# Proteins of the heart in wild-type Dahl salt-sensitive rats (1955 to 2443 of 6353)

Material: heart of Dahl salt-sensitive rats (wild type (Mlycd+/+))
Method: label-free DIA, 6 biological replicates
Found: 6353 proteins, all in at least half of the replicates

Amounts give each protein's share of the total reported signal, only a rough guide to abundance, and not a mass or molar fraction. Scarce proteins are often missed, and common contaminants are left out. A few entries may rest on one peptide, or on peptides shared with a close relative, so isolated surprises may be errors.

rank	gene name	protein	share (ppm)
1955	ENSRNOG00000068816	39S ribosomal protein L50, mitochondrial	22
1956	Map6	Microtubule-associated protein 6	22
1957	Csrp1	Cysteine and glycine-rich protein 1	22
1958	Lars1	leucine--tRNA ligase	22
1959	Pip4p2	Type 2 phosphatidylinositol 4,5-bisphosphate 4-phosphatase	22
1960	Nek7	Serine/threonine-protein kinase Nek7	22
1961	Cacybp	Calcyclin-binding protein	22
1962	Ergic1	Endoplasmic reticulum-Golgi intermediate compartment protein	22
1963	Emc2	ER membrane protein complex subunit 2	22
1964	Plcd1	1-phosphatidylinositol 4,5-bisphosphate phosphodiesterase delta-1	22
1965	Taco1	Translational activator of cytochrome c oxidase 1	22
1966	Ndrg4	Protein NDRG4	22
1967	Steap3	Metalloreductase STEAP3	22
1968	Tacc1	Transforming, acidic coiled-coil containing protein 1	22
1969	Pgrmc1	Membrane-associated progesterone receptor component 1	22
1970	Carnmt1	Carnosine N-methyltransferase	22
1971	Mrpl32	Mitochondrial ribosomal protein L32	22
1972	Erap1	Endoplasmic reticulum aminopeptidase 1	22
1973	Strn	Striatin	22
1974	Tomm40	Mitochondrial import receptor subunit TOM40 homolog	22
1975	Vps4b	vesicle-fusing ATPase	22
1976	Krt19	Keratin, type I cytoskeletal 19	22
1977	Mars1	Methionine--tRNA ligase, cytoplasmic	22
1978	Usp9x	ubiquitinyl hydrolase 1	21
1979	Rpl29	Large ribosomal subunit protein eL29	21
1980	Rpl30	Large ribosomal subunit protein eL30	21
1981	Ppp2r3a	Protein phosphatase 2 (Formerly 2A), regulatory subunit B'', alpha, isoform CRA_a	21
1982	Sh3glb2	Endophilin-B2	21
1983	Hgs	Hepatocyte growth factor-regulated tyrosine kinase substrate	21
1984	F7FNG5	Cullin 4A	21
1985	Mecp2	Methyl-CpG-binding protein 2	21
1986	Mtmr6	Phosphatidylinositol-3,5-bisphosphate 3-phosphatase MTMR6	21
1987	Rps12	Small ribosomal subunit protein eS12	21
1988	Smc1a	Structural maintenance of chromosomes protein 1A	21
1989	A0A1W2Q6I2	ubiquitinyl hydrolase 1	21
1990	Mrpl1	Mitochondrial ribosomal protein L1	21
1991	Hnrnph1	Heterogeneous nuclear ribonucleoprotein H	21
1992	D3ZXP3	Histone H2A	21
1993	Prkra	Interferon-inducible double-stranded RNA-dependent protein kinase activator A	21
1994	Maip1	m-AAA protease-interacting protein 1, mitochondrial	21
1995	Q5M860	Rho GDP dissociation inhibitor beta	21
1996	Dusp3	Dual specificity protein phosphatase	21
1997	Eif3b	Eukaryotic translation initiation factor 3 subunit B	21
1998	Lamp2	Lysosome-associated membrane glycoprotein 2	21
1999	Cisd3	CDGSH iron sulfur domain 3	21
2000	Stoml2	Stomatin-like protein 2, mitochondrial	21
2001	P16391	RT1 class I histocompatibility antigen, AA alpha chain	21
2002	Ap3b1	AP-3 complex subunit beta	21
2003	Vamp3	Vesicle-associated membrane protein 3	21
2004	Slain2	SLAIN motif family, member 2	21
2005	Fhl3	Four and a half LIM domains 3	21
2006	Cirbp	Cold-inducible RNA-binding protein	21
2007	Mrps25	Small ribosomal subunit protein mS25	21
2008	Tnpo1	Transportin 1	21
2009	Ppp1cc	Serine/threonine-protein phosphatase PP1-gamma catalytic subunit	21
2010	Esyt1	Extended synaptotagmin-1	21
2011	Fhit	Bis(5'-adenosyl)-triphosphatase	21
2012	Fmo1	Flavin-containing monooxygenase 1	21
2013	Gclm	Glutamate--cysteine ligase regulatory subunit	21
2014	A0A8J8YRV3	Developmentally regulated GTP binding protein 1	21
2015	Bola1	BolA family member 1	21
2016	Glul	Glutamine synthetase	21
2017	Ephx2	Bifunctional epoxide hydrolase 2	21
2018	Pgk2	Phosphoglycerate kinase	21
2019	Iba57	Iron-sulfur cluster assembly factor IBA57	21
2020	Psmd5	26S proteasome non-ATPase regulatory subunit 5	21
2021	Asrgl1	Isoaspartyl peptidase/L-asparaginase	21
2022	Timm23	Mitochondrial import inner membrane translocase subunit TIM23	21
2023	Tjp2	Tight junction protein 2	21
2024	Vps13a	Vacuolar protein sorting 13 homolog A	21
2025	Q5U2U3		20
2026	Nudcd2	NudC domain-containing protein 2	20
2027	Pfdn5	Prefoldin subunit 5	20
2028	Acss2	propionate--CoA ligase	20
2029	Ufm1	Ubiquitin-fold modifier 1	20
2030	Mtus1	Microtubule-associated tumor suppressor 1 homolog	20
2031	Ago2	Protein argonaute-2	20
2032	Magt1	Dolichyl-diphosphooligosaccharide--protein glycosyltransferase subunit MAGT1	20
2033	Srrt	Arsenite-resistance protein 2	20
2034	Rab10	Ras-related protein Rab-10	20
2035	Sf1	Splicing factor 1	20
2036	Cpne3	Copine 3	20
2037	Nudt9	ADP-ribose pyrophosphatase, mitochondrial	20
2038	Psmb10	Proteasome subunit beta type-10	20
2039	Agpat3	1-acylglycerol-3-phosphate O-acyltransferase 3	20
2040	Slk	STE20-like serine/threonine-protein kinase	20
2041	A0A8I6GJ67	Peptidylprolyl cis/trans isomerase, NIMA-interacting 1	20
2042	Plin5	Perilipin-5	20
2043	Raly	RALY heterogeneous nuclear ribonucleoprotein	20
2044	Macf1	Microtubule-actin cross-linking factor 1	20
2045	Upf1	UPF1, RNA helicase and ATPase	20
2046	Ptgfrn	Prostaglandin F2 receptor negative regulator	20
2047	Cbr3	Carbonyl reductase [NADPH] 3	20
2048	Sap18	Histone deacetylase complex subunit SAP18	20
2049	Nudt5	ADP-sugar pyrophosphatase	20
2050	Gnpda1	Glucosamine-6-phosphate isomerase	20
2051	Fam234a	Protein FAM234A	20
2052	Copz1	Coatomer subunit zeta	20
2053	Xirp2	Xin actin-binding repeat-containing protein 2	20
2054	Erc1	ELKS/Rab6-interacting/CAST family member 1	20
2055	Prxl2b	Prostamide/prostaglandin F synthase	20
2056	Pkia	cAMP-dependent protein kinase inhibitor alpha	20
2057	Zfp512	Zinc finger protein 512	20
2058	Klc4	Kinesin light chain 4	20
2059	Kmt2d	[histone H3]-lysine(4) N-methyltransferase	20
2060	Ccdc47	PAT complex subunit CCDC47	20
2061	Emd	Emerin	20
2062	Ube2o	Ubiquitin-conjugating enzyme E2O	20
2063	Osbpl1a	Oxysterol-binding protein-related protein 1	20
2064	Clasp1	Cytoplasmic linker associated protein 1	20
2065	Smim8	Small integral membrane protein 8	20
2066	Paip2	Polyadenylate-binding protein-interacting protein 2	20
2067	Flii	FLII, actin remodeling protein	20
2068	Tmed4	Transmembrane p24 trafficking protein 4	20
2069	Prkab1	5'-AMP-activated protein kinase subunit beta-1	20
2070	Smyd2	N-lysine methyltransferase SMYD2	20
2071	Pclo	Protein piccolo	20
2072	B0BNJ4	ETHE1, persulfide dioxygenase	20
2073	Apob	Apolipoprotein B-100	20
2074	Tomm22	Mitochondrial import receptor subunit TOM22 homolog	20
2075	Pfdn1	Prefoldin 1 (Predicted)	20
2076	Tmem186	Transmembrane protein 186	20
2077	Capn1	Calpain-1 catalytic subunit	20
2078	Mrm3	Mitochondrial rRNA methyltransferase 3	20
2079	Camk2a	Calcium/calmodulin-dependent protein kinase type II subunit alpha	20
2080	Pfdn2	Prefoldin subunit 2	20
2081	Ablim2	Actin-binding LIM protein 2	20
2082	Naprt	Nicotinate phosphoribosyltransferase	20
2083	Sik3	non-specific serine/threonine protein kinase	20
2084	Abi1	Abl interactor 1	20
2085	Nqo1	NAD(P)H dehydrogenase [quinone] 1	20
2086	Armc10	Armadillo repeat-containing protein 10	20
2087	Rilp	Rab interacting lysosomal protein	20
2088	Naxd	ATP-dependent (S)-NAD(P)H-hydrate dehydratase	20
2089	Ruvbl2	RuvB-like helicase	20
2090	Bpgm	Phosphoglycerate mutase	20
2091	Dap3	Death associated protein 3	20
2092	Adk	Adenosine kinase	20
2093	Crym	Ketimine reductase mu-crystallin	19
2094	Sfxn3	Sideroflexin-3	19
2095	Cyp2c6-ps2	Cytochrome P450 2C6-like	19
2096	Puf60	Poly(U)-binding-splicing factor PUF60	19
2097	Tpd52l1	TPD52 like 1	19
2098	Rnf213	Ring finger protein 213	19
2099	Tpd52l2	Tumor protein D54	19
2100	Akr1e2	1,5-anhydro-D-fructose reductase	19
2101	Tnni3k	Serine/threonine-protein kinase TNNI3K	19
2102	Oxa1l	OXA1L, mitochondrial inner membrane protein	19
2103	Ddx19b	RNA helicase	19
2104	Anp32b	Acidic leucine-rich nuclear phosphoprotein 32 family member B	19
2105	Nomo1	Nodal modulator 1	19
2106	Emc1	ER membrane protein complex subunit 1	19
2107	Dnajc8	DnaJ homolog subfamily C member 8	19
2108	Ckap5	Cytoskeleton associated protein 5	19
2109	Ssr4	Translocon-associated protein subunit delta	19
2110	Acaa1b/Acaa1a	3-ketoacyl-CoA thiolase B, peroxisomal	19
2111	Pura	Transcriptional activator protein Pur-alpha	19
2112	Calu	Calumenin	19
2113	Hectd1	E3 ubiquitin-protein ligase	19
2114	Arfgap2	ADP-ribosylation factor GTPase-activating protein 2	19
2115	Sugt1	Protein SGT1 homolog	19
2116	Abcb10	ATP binding cassette subfamily B member 10	19
2117	Ccar2	Cell cycle and apoptosis regulator 2	19
2118	Hook3	Hook microtubule-tethering protein 3	19
2119	Parvb	Parvin, beta	19
2120	Mix23	Protein MIX23	19
2121	Gnb3	Guanine nucleotide-binding protein G(I)/G(S)/G(T) subunit beta-3	19
2122	Lpcat3	Lysophospholipid acyltransferase 5	19
2123	Tcea1	Transcription elongation factor A protein 1	19
2124	Eif6	Eukaryotic translation initiation factor 6	19
2125	Mmaa	Metabolism of cobalamin associated A	19
2126	M0R5F1	Asporin	19
2127	Ctsc	Dipeptidyl peptidase 1	19
2128	Sh3bgrl	SH3 domain binding glutamate-rich protein like	19
2129	Alpk3	Alpha-kinase 3	19
2130	A0A8I6GHY8	Matrin 3	19
2131	Arf6	ADP-ribosylation factor 6	19
2132	Rnf123	E3 ubiquitin-protein ligase RNF123	19
2133	Ensa	Alpha-endosulfine	19
2134	Mtx1	Metaxin 1	19
2135	Ranbp3	RAN binding protein 3	19
2136	Aip	AH receptor-interacting protein	19
2137	Pglyrp2	Peptidoglycan recognition protein 2	19
2138	LOC108352348	Glyceraldehyde-3-phosphate dehydrogenase	19
2139	Col18a1	Collagen type XVIII alpha 1 chain	19
2140	Scfd1	Sec1 family domain-containing protein 1	19
2141	Ube2r2	Ubiquitin-conjugating enzyme E2R 2	19
2142	Rab12	Ras-related protein Rab-12	19
2143	Fcgrt	IgG receptor FcRn large subunit p51	19
2144	A0A8I5Y9G0	Clathrin interactor 1	19
2145	Uros	uroporphyrinogen-III synthase	19
2146	Dusp23	Dual specificity phosphatase 23	19
2147	Lrrc47	Leucine rich repeat containing 47	19
2148	Tsr2	Pre-rRNA-processing protein TSR2 homolog	19
2149	Cdc5l	Cell division cycle 5-like protein	19
2150	A0A8I6AVM8	Endoplasmic reticulum junction formation protein lunapark	19
2151	D2hgdh	D-2-hydroxyglutarate dehydrogenase, mitochondrial	19
2152	B0BN68	Mitochondrial ribosomal protein S9	19
2153	Tmem177	Transmembrane protein 177	19
2154	Vps29	Vacuolar protein sorting-associated protein 29	19
2155	A0A8I6AD02	Glyceraldehyde 3-phosphate dehydrogenase NAD(P) binding domain-containing protein	18
2156	Dcakd	Dephospho-CoA kinase domain-containing protein	18
2157	Ogt	UDP-N-acetylglucosamine--peptide N-acetylglucosaminyltransferase 110 kDa subunit	18
2158	Ppat	Amidophosphoribosyltransferase	18
2159	Banf1	Barrier-to-autointegration factor	18
2160	Prep	Prolyl endopeptidase	18
2161	Ltbp2	Latent-transforming growth factor beta-binding protein 2	18
2162	Mapkapk2	non-specific serine/threonine protein kinase	18
2163	Adamtsl5	ADAMTS-like 5	18
2164	Snf8	Vacuolar-sorting protein SNF8	18
2165	Obsl1	Obscurin-like protein 1	18
2166	Vnn1	Vanin 1	18
2167	Tmem33	Transmembrane protein 33	18
2168	A0A8J8XL70	Serpin family F member 1	18
2169	Tango2	Similar to Ser/Thr-rich protein T10 in DGCR region (Predicted), isoform CRA_a	18
2170	Clasp2	CLIP-associating protein 2	18
2171	Acp6	Acid phosphatase 6, lysophosphatidic	18
2172	Tkfc	Triokinase/FMN cyclase	18
2173	Napg	NSF attachment protein gamma	18
2174	Cstb	Cystatin-B	18
2175	Inpp5a	Inositol polyphosphate-5-phosphatase A	18
2176	Pm20d2	Xaa-Arg dipeptidase	18
2177	Eif3f	Eukaryotic translation initiation factor 3 subunit F	18
2178	Inppl1	Phosphatidylinositol 3,4,5-trisphosphate 5-phosphatase 2	18
2179	Abcf2	ATP binding cassette subfamily F member 2	18
2180	Podxl	Podocalyxin	18
2181	Camk2g	Calcium/calmodulin-dependent protein kinase type II subunit gamma	18
2182	Glrx3	Glutaredoxin-3	18
2183	Wasf2	Wiskott-Aldrich syndrome protein family member	18
2184	Ppp2r5d	Serine/threonine-protein phosphatase 2A 56 kDa regulatory subunit	18
2185	Map1b	Microtubule-associated protein 1B	18
2186	Pitpnb	Phosphatidylinositol transfer protein beta isoform	18
2187	Rpia	ribose-5-phosphate isomerase	18
2188	A0A8I6A9K9	Huntingtin interacting protein K	18
2189	D3ZPW6	Uncharacterized protein	18
2190	Ist1	IST1 homolog	18
2191	Vps26b	Similar to Vacuolar protein sorting 26 homolog (VPS26 protein homolog), isoform CRA_a	18
2192	Myef2	Myelin expression factor 2	18
2193	Srm	Spermidine synthase	18
2194	Hccs	Holocytochrome c-type synthase	18
2195	Scpep1	Retinoid-inducible serine carboxypeptidase	18
2196	Agfg1	Arf-GAP domain and FG repeat-containing protein 1	18
2197	Oxsr1	Serine/threonine-protein kinase OSR1	18
2198	Atp6v0d1	ATPase H+ transporting V0 subunit D1	18
2199	Purb	Transcriptional regulator protein Pur-beta	18
2200	Q5VLR5		18
2201	Rock1	Rho-associated protein kinase 1	18
2202	Gatc	Glutamyl-tRNA(Gln) amidotransferase subunit C, mitochondrial	18
2203	Gadd45gip1	Large ribosomal subunit protein mL64	18
2204	Dctn4	Dynactin subunit 4	18
2205	Elp1	Elongator complex protein 1	18
2206	Noa1	MMR_HSR1 domain containing protein RGD1359460, isoform CRA_a	18
2207	U2surp	U2 snRNP-associated SURP domain containing	18
2208	Yars2	Tyrosine--tRNA ligase, mitochondrial	18
2209	Trim28	Transcription intermediary factor 1-beta	18
2210	Glrx5	Glutaredoxin 5	18
2211	Add3	Gamma-adducin	18
2212	Ubr4	E3 ubiquitin-protein ligase UBR4	18
2213	Coa7	Cytochrome c oxidase assembly factor 7	18
2214	Tuba1c	Tubulin alpha-1C chain	18
2215	C3h9orf78	Similar to human chromosome 9 open reading frame 78	18
2216	Cpox	Oxygen-dependent coproporphyrinogen-III oxidase, mitochondrial	18
2217	Nln	Neurolysin, mitochondrial	18
2218	Specc1l	Cytospin-A	18
2219	Hnrnpa3	Heterogeneous nuclear ribonucleoprotein A3	18
2220	Mrps18a	Mitochondrial ribosomal protein S18A	18
2221	Pdxk	Pyridoxal kinase	18
2222	Sf3b6	Splicing factor 3B subunit 6	18
2223	Cotl1	Coactosin-like protein	18
2224	Cars2	cysteine--tRNA ligase	17
2225	Lsamp	Limbic system-associated membrane protein	17
2226	Ipo5	Importin 5	17
2227	Nudt21	Cleavage and polyadenylation specificity factor subunit 5	17
2228	Rbmx	RNA-binding motif protein, X chromosome	17
2229	Rgn	Regucalcin	17
2230	Clta	Clathrin light chain A	17
2231	F7EYK0	peptidylprolyl isomerase	17
2232	Sdhc	Succinate dehydrogenase cytochrome b560 subunit, mitochondrial	17
2233	Aak1	AP2-associated protein kinase 1	17
2234	Dmac1	Distal membrane arm assembly component 1	17
2235	Tprg1l	Tumor protein p63-regulated gene 1-like protein	17
2236	Chordc1	Cysteine and histidine-rich domain-containing protein 1	17
2237	Naa50	N(alpha)-acetyltransferase 50, NatE catalytic subunit	17
2238	Pcbp1	Poly(rC) binding protein 1	17
2239	Uba3	NEDD8-activating enzyme E1 catalytic subunit	17
2240	Pqbp1	Polyglutamine-binding protein 1	17
2241	Tra2b	Transformer-2 protein homolog beta	17
2242	Rnf114	E3 ubiquitin-protein ligase RNF114	17
2243	Hbs1l	HBS1-like protein	17
2244	Mul1	RING-type E3 ubiquitin transferase	17
2245	Actg2	Actin, gamma-enteric smooth muscle	17
2246	Pnn	Pinin	17
2247	Habp4	Intracellular hyaluronan-binding protein 4	17
2248	Ap1s2	AP complex subunit sigma	17
2249	B2RYT4	Mitochondrial ribosomal protein S14	17
2250	Git1	ARF GTPase-activating protein GIT1	17
2251	Apmap	Adipocyte plasma membrane-associated protein	17
2252	Osbpl8	Oxysterol-binding protein	17
2253	Prpf8	Pre-mRNA processing factor 8	17
2254	Igtp	Interferon gamma induced GTPase	17
2255	Hmgcs2	Hydroxymethylglutaryl-CoA synthase, mitochondrial	17
2256	Tapbp	TAP binding protein	17
2257	Csde1	Cold shock domain-containing protein E1	17
2258	Ambp	Protein AMBP	17
2259	Higd1a	HIG1 domain family member 1A, mitochondrial	17
2260	Prodh	Proline dehydrogenase	17
2261	Pdyn	Proenkephalin-B	17
2262	Pin4	Peptidyl-prolyl cis-trans isomerase	17
2263	Mrps10	Small ribosomal subunit protein uS10m	17
2264	Slc25a24	Solute carrier family 25 member 24	17
2265	Fxr2	FMR1 autosomal homolog 2	17
2266	Asb2	Ankyrin repeat and SOCS box protein 2	17
2267	Ndufaf5	Arginine-hydroxylase NDUFAF5, mitochondrial	17
2268	Calcrl	Calcitonin gene-related peptide type 1 receptor	17
2269	Sec23ip	RCG40648, isoform CRA_b	17
2270	Agrn	Agrin	17
2271	Bnip1	Vesicle transport protein SEC20	17
2272	Golga2	Golgin subfamily A member 2	17
2273	Gorasp2	Golgi reassembly-stacking protein 2	17
2274	Pisd	Phosphatidylserine decarboxylase proenzyme, mitochondrial	17
2275	F11r	Junctional adhesion molecule A	17
2276	Atp6v1d	V-type proton ATPase subunit D	17
2277	Vwa5a	von Willebrand factor A domain-containing protein 5A	17
2278	Epm2aip1	EPM2A interacting protein 1	17
2279	Afdn	Afadin	17
2280	Mtrf1	Mitochondrial translation release factor 1	17
2281	C5	Complement C5	17
2282	Stk38l	non-specific serine/threonine protein kinase	17
2283	Ccpg1	Cell cycle progression 1	17
2284	Loxl1	Lysyl oxidase homolog	17
2285	Nup93	Nuclear pore complex protein Nup93	17
2286	Lsm3	U6 snRNA-associated Sm-like protein LSm3	17
2287	Atpaf1	ATP synthase mitochondrial F1 complex assembly factor 1	17
2288	Stat6	Signal transducer and activator of transcription	17
2289	Akap1	A-kinase anchor protein 1, mitochondrial	17
2290	Fdx2	Ferredoxin 2	17
2291	Rbm39	RNA binding motif protein 39	17
2292	Pym1	PYM homolog 1, exon junction complex associated factor	17
2293	Mtif2	Mitochondrial translational initiation factor 2	17
2294	Hexb	Beta-hexosaminidase subunit beta	16
2295	Dnlz	DNL-type zinc finger	16
2296	Trappc6b	Trafficking protein particle complex 6B (Predicted)	16
2297	Tns2	Tensin 2	16
2298	Eml2	Echinoderm microtubule-associated protein-like 2	16
2299	Prph	Peripherin	16
2300	Mapk14	Mitogen-activated protein kinase 14	16
2301	C2h4orf54	Similar to human chromosome 4 open reading frame 54	16
2302	Mcrip2	MAPK regulated co-repressor interacting protein 2	16
2303	Ciao3	Cytosolic iron-sulfur assembly component 3	16
2304	Sec13	Protein SEC13 homolog	16
2305	Bcl2l13	BCL2 like 13	16
2306	Ppp1r2	Protein phosphatase inhibitor 2	16
2307	Cd2ap	CD2-associated protein	16
2308	Diablol1	Direct IAP-binding protein with low pI	16
2309	Prpf19	Pre-mRNA-processing factor 19	16
2310	Cars1	cysteine--tRNA ligase	16
2311	Stau1	Staufen double-stranded RNA binding protein 1	16
2312	Lrpap1	Alpha-2-macroglobulin receptor-associated protein	16
2313	Znf22	Zinc finger protein 22	16
2314	Qrsl1	Glutamyl-tRNA(Gln) amidotransferase subunit A, mitochondrial	16
2315	Manf	Mesencephalic astrocyte-derived neurotrophic factor	16
2316	Strap	Serine-threonine kinase receptor-associated protein	16
2317	Srp68	Signal recognition particle subunit SRP68	16
2318	B5DFB2	RB binding protein 4, chromatin remodeling factor	16
2319	Wasl	Actin nucleation-promoting factor WASL	16
2320	Parp1	Poly [ADP-ribose] polymerase 1	16
2321	Atxn2l	Ataxin 2-like	16
2322	Lrrc39	Leucine-rich repeat-containing protein 39	16
2323	B2RZB7	Small nuclear ribonucleoprotein Sm D1	16
2324	Trdn	Triadin	16
2325	Sephs1	selenide, water dikinase	16
2326	Cox7a1	Cytochrome c oxidase subunit 7A1	16
2327	Dhrs7b	Dehydrogenase/reductase SDR family member 7B	16
2328	Snrpepl2	Small nuclear ribonucleoprotein E	16
2329	Smap2	Small ArfGAP2	16
2330	Mrpl3	Large ribosomal subunit protein uL3m	16
2331	A0A8I6AC00	Sad1 and UNC84 domain containing 2	16
2332	Scamp1	Secretory carrier-associated membrane protein 1	16
2333	Map2k6	Mitogen-activated protein kinase kinase 6	16
2334	Setd7	Histone-lysine N-methyltransferase SETD7	16
2335	Myo1b	Unconventional myosin-Ib	16
2336	Nucks1	Nuclear ubiquitous casein and cyclin-dependent kinase substrate 1	16
2337	Trappc5	Trafficking protein particle complex subunit 5	16
2338	B2GUX5	5'-nucleotidase	16
2339	Chchd6	MICOS complex subunit Mic25	16
2340	Entpd1	Ectonucleoside triphosphate diphosphohydrolase 1	16
2341	Rcn3	Reticulocalbin-3	16
2342	Ppp1r3d	Protein phosphatase 1 regulatory subunit	16
2343	Ralb	Ras-related protein Ral-B	16
2344	Cc2d1b	Coiled-coil and C2 domain-containing protein 1B	16
2345	Nudt2	Bis(5'-nucleosyl)-tetraphosphatase [asymmetrical]	16
2346	Acin1	Apoptotic chromatin condensation inducer 1	16
2347	Son	SON DNA and RNA binding protein	16
2348	Kcnh2	Voltage-gated inwardly rectifying potassium channel KCNH2	16
2349	B2RZB5	Charged multivesicular body protein 2A	16
2350	Tmod4	Tropomodulin 4	16
2351	Nt5c2	Cytosolic purine 5'-nucleotidase	16
2352	Prkg1	cGMP-dependent protein kinase	16
2353	Mast4	non-specific serine/threonine protein kinase	16
2354	Rab4a	Ras-related protein Rab-4A	16
2355	Trak1	Similar to 106 kDa O-GlcNAc transferase-interacting protein (Predicted), isoform CRA_a	16
2356	Lamtor3	Ragulator complex protein LAMTOR3	16
2357	Abca8a	ATP-binding cassette, subfamily A (ABC1), member 8a	16
2358	Dnajc9	DnaJ heat shock protein family (Hsp40) member C9	16
2359	Farp2	FERM, ARH/RhoGEF and pleckstrin domain protein 2	16
2360	Ptpa	Serine/threonine-protein phosphatase 2A activator	16
2361	Mrps21	Mitochondrial ribosomal protein S21	16
2362	Abcb6	ATP-binding cassette sub-family B member 6	16
2363	Abhd10	Palmitoyl-protein thioesterase ABHD10, mitochondrial	16
2364	Ampd3	AMP deaminase 3	16
2365	Mtm1	Myotubularin	16
2366	Pars2	Probable proline--tRNA ligase, mitochondrial	16
2367	Gtpbp3	5-taurinomethyluridine-[tRNA] synthase subunit GTPB3, mitochondrial	16
2368	Ahcyl2	Adenosylhomocysteinase-like 2	16
2369	Picalm	Phosphatidylinositol-binding clathrin assembly protein	16
2370	Osbpl6	Oxysterol-binding protein	16
2371	Pcyox1	Prenylcysteine oxidase 1	16
2372	Xpo7	Exportin 7	15
2373	Spcs3	Signal peptidase complex subunit 3	15
2374	Hdgf	Hepatoma-derived growth factor	15
2375	Blmh	Bleomycin hydrolase	15
2376	Q4QQV0	Tubulin beta chain	15
2377	A0A8I5ZU42	THIF-type NAD/FAD binding fold domain-containing protein	15
2378	Thnsl1	Threonine synthase-like 1	15
2379	CEFIP	Cardiac-enriched FHL2-interacting protein	15
2380	Gsk3a	Glycogen synthase kinase-3 alpha	15
2381	Sae1	SUMO-activating enzyme subunit 1	15
2382	Napepld	N-acyl-phosphatidylethanolamine-hydrolyzing phospholipase D	15
2383	Cnp	2',3'-cyclic-nucleotide 3'-phosphodiesterase	15
2384	A0A8I6A2B3	guanylate kinase	15
2385	Epn2	Epsin-2	15
2386	D4ADD8	Dynactin subunit 6	15
2387	Niban1	Protein Niban 1	15
2388	Ptdss2	Phosphatidylserine synthase 2	15
2389	Pi4ka	Phosphatidylinositol 4-kinase alpha	15
2390	Cobll1	Cordon-bleu WH2 repeat protein-like 1	15
2391	Igfals	Insulin-like growth factor-binding protein complex acid labile subunit	15
2392	Ncam1	Neural cell adhesion molecule 1	15
2393	Mtpap	Mitochondrial poly(A) polymerase	15
2394	Cpne8	Copine 8	15
2395	Kif1c	Kinesin-like protein KIF1C	15
2396	Rufy1	RUN and FYVE domain containing 1	15
2397	Eif2b4	Translation initiation factor eIF2B subunit delta	15
2398	Cdc37l1	Hsp90 co-chaperone Cdc37-like 1	15
2399	Ntpcr	Nucleoside-triphosphatase, cancer-related	15
2400	Prkaa1	5'-AMP-activated protein kinase catalytic subunit alpha-1	15
2401	Cds2	Phosphatidate cytidylyltransferase 2	15
2402	Nos3	Nitric oxide synthase 3	15
2403	Copg2	Coatomer subunit gamma-2	15
2404	Gfus	GDP-L-fucose synthase	15
2405	A0A8I6AS97	Prefoldin subunit 4	15
2406	Rangap1	RAN GTPase activating protein 1	15
2407	S100a1	Protein S100-A1	15
2408	Mrpl48	Mitochondrial ribosomal protein L48	15
2409	Mrpl23	Large ribosomal subunit protein uL23m	15
2410	Armt1	Damage-control phosphatase ARMT1	15
2411	Snrpa1	Small nuclear ribonucleoprotein polypeptide A'	15
2412	A0A8I5ZP60	SNW domain-containing protein 1	15
2413	Slc25a34	Solute carrier family 25 member 34	15
2414	Hnrnpul1	Heterogeneous nuclear ribonucleoprotein U-like 1	15
2415	Mrc1	Mannose receptor, C type 1	15
2416	Cnpy2	Canopy 2 homolog (Zebrafish)	15
2417	Gtpbp1	GTP-binding protein 1	15
2418	Slfn5	Schlafen family member 5	15
2419	Tars1	Threonine--tRNA ligase 1, cytoplasmic	15
2420	Zranb2	Zinc finger Ran-binding domain-containing protein 2	15
2421	B0BN65	CYFIP related Rac1 interactor A	15
2422	Usp10	Ubiquitin carboxyl-terminal hydrolase 10	15
2423	Rela	RELA proto-oncogene, NF-kB subunit	15
2424	Arl3	ADP-ribosylation factor-like protein 3	15
2425	Map2k4	Dual specificity mitogen-activated protein kinase kinase 4	15
2426	Fasn	Fatty acid synthase	15
2427	Bnip3	BCL2 interacting protein 3	15
2428	Mmgt1	ER membrane protein complex subunit 5	15
2429	Mrps18b	28S ribosomal protein S18b, mitochondrial	15
2430	Scn5a	Sodium channel protein type 5 subunit alpha	15
2431	Tiprl	TIP41-like protein	15
2432	D3ZSF9	RCG41580, isoform CRA_a	15
2433	Dpep1	Dipeptidase 1	15
2434	Gphn	Gephyrin	15
2435	Mat2b	Methionine adenosyltransferase 2 subunit beta	15
2436	Spcs2	Signal peptidase complex subunit 2	15
2437	Tcea3	Transcription elongation factor	15
2438	Ifi47	Interferon gamma inducible protein 47	15
2439	Prkcd	Protein kinase C delta type	15
2440	D3ZZU4	Transmembrane protein 160	15
2441	A0A8I6AHV2	Ig-like domain-containing protein	15
2442	Parl	Presenilin-associated rhomboid-like protein, mitochondrial	15
2443	Efemp1	EGF-containing fibulin-like extracellular matrix protein 1	15